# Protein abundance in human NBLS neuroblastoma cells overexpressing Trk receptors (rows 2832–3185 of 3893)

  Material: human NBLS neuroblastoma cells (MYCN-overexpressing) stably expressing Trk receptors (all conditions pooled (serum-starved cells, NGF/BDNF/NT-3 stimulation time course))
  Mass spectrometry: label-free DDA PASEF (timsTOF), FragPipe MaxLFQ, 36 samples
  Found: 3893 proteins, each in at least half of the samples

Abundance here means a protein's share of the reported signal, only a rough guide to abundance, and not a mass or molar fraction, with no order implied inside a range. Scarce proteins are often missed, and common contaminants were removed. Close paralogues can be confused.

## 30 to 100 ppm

  ABAT
  ABCC1
  ABHD11
  ABI1
  ACO1
  ACOT13
  ACSL1
  ADAM10
  ADAR
  ADD2
  ADGRL1
  ADGRL2
  ADI1
  AFG2A
  AGO2
  AHCYL1
  AIRIM
  AKR7A2
  ALG5
  ANAPC2
  ANKFY1
  APTX
  ARFGAP3
  ARHGAP36
  ARID3B
  ARL1
  ARMCX3
  ARMH3
  ASAP1
  ATAD2
  ATF2
  ATL3
  ATP6V1C1
  BABAM2
  BAX
  BDH2
  BECN1
  BIRC6
  BMI1
  BRAP
  BRAT1
  BRD2
  BRMS1
  BTAF1
  C1orf122
  C5orf22
  C9orf78
  CAB39
  CAMSAP2
  CBLL1
  CBX4
  CCDC25
  CCDC6
  CCDC88C
  CCDC90B
  CCDC97
  CCP110
  CD9
  CDC26
  CDK13
  CDK2
  CENPT
  CEP41
  CGGBP1
  CHAF1A
  CIAO2B
  CIP2A
  CLCN7
  COG6
  COL6A1
  COPS8
  COQ5
  COQ7
  CORO2A
  CRK
  CWF19L1
  CYGB
  DCAF8
  DCPS
  DDRGK1
  DDX49
  DHRS4
  DMAP1
  DNAJC6
  DOHH
  DPCD
  EEA1
  EIF2B3
  EIF2B4
  EIF2B5
  ELP1
  EMILIN1
  ENO3
  EOGT
  EPB41L5
  EPPK1
  EXOC6
  FAIM
  FAM118A
  FAM136A
  FAM20B
  FBLL1
  FBXW9
  FKBP14
  FLYWCH2
  FMR1
  GAL
  GALNT7
  GAMT
  GATAD2A
  GCDH
  GCLM
  GEMIN4
  GFUS
  GGCT
  GLE1
  GLRX5
  GLTP
  GMPPB
  GNE
  GNG2
  GOLGA3
  GOLM2
  GORAB
  GOSR2
  GPATCH8
  GPC6
  GRN
  GSPT2
  GTF2E1
  GTF2E2
  GTF2H2C
  H2AC21
  HABP4
  HACD2
  HAUS6
  HNRNPA1L2
  HOOK1
  HSF1
  HSPA13
  ICMT
  IFIT5
  IGBP1
  INSM2
  IRF2BP1
  ITSN1
  IVNS1ABP
  IWS1
  KAT7
  KIF20A
  KIF3B
  KIFBP
  KLHDC4
  KRR1
  KTI12
  LAMA5
  LAMP1
  LARS2
  LEMD3
  LRP1
  LRRC8A
  LZIC
  LZTFL1
  MAB21L1
  MACO1
  MAP4K4
  MAP7D1
  MAZ
  MCMBP
  MED1
  MED22
  MED27
  MGME1
  MIDEAS
  MIX23
  MMAB
  MPDU1
  MPI
  MRI1
  MRPL27
  MRPL28
  MRPL45
  MRPL55
  MRPS18A
  MRPS22
  MRPS30
  MRPS6
  MRRF
  MTPAP
  MTX2
  MYCBP
  MYO1C
  NACAD
  NAGK
  NARS2
  NBN
  NDUFAF1
  NDUFB3
  NELFA
  NELFE
  NELL2
  NFS1
  NFXL1
  NHSL2
  NIF3L1
  NOL7
  NPY
  NRDC
  NSRP1
  NTAQ1
  NUDT11
  NUDT15
  NUDT9
  NUP42
  NUSAP1
  NVL
  NXT2
  OARD1
  OGFR
  ORC3
  OSBPL11
  OSBPL3
  OSGEP
  OTUD6B
  P3H1
  PAAF1
  PAK4
  PAPOLA
  PARG
  PARL
  PAXBP1
  PCYOX1L
  PELO
  PEX14
  PEX19
  PHF23
  PIK3CA
  PIN4
  PINX1
  PITHD1
  PLBD2
  PLEKHA6
  PNPT1
  POLD2
  POLD3
  POLR3A
  POLR3E
  PON2
  PPM1E
  PRC1
  PREPL
  PRMT3
  PRPF39
  PSPH
  PTCD3
  PTDSS1
  PUS1
  RAB13
  RAB4A
  RACGAP1
  RAI14
  RANBP9
  RAP1GAP2
  RASAL2
  RBM28
  RBM42
  RCOR1
  RCOR3
  RDH14
  REXO4
  RIPK1
  RNGTT
  RPIA
  RRP36
  RRP8
  SAAL1
  SAMD4B
  SAP30
  SCAMP4
  SCLY
  SCOC
  SDHAF2
  SEPTIN3
  SETDB1
  SETMAR
  SHC1
  SKIC3
  SLC18A1
  SLC7A14
  SMAD4
  SMAP1
  SMG9
  SMPD4
  SNX4
  SRSF12
  STAT3
  STK11IP
  STRN
  STX18
  STX1A
  SWAP70
  SYNJ2BP
  TAB2
  TAOK1
  TBC1D10B
  TBPL1
  TCF12
  TENM4
  TERF2
  TFG
  THOC3
  THOC6
  TMED1
  TMEM214
  TMEM70
  TNPO2
  TOE1
  TPMT
  TRAF2
  TRAF6
  TRAPPC2L
  TRAPPC6B
  TRAPPC8
  TREX1
  TRIM33
  TRIP11
  TTC28
  TTC39C
  TTI2
  TUBGCP3
  UAP1L1
  UBFD1
  UBL7
  UBR1
  UBR5
  UPF3B
  UQCC2
  URB2
  UTP6
  VAT1L
  VCPIP1
  VIRMA
  VPS13C
  WDR91
  WFS1
  ZCCHC8
  ZGPAT
  ZMYM4
  ZNF121
  ZNF280C
  ZNF384
  ZNF644
  ZNF687
  ZNF787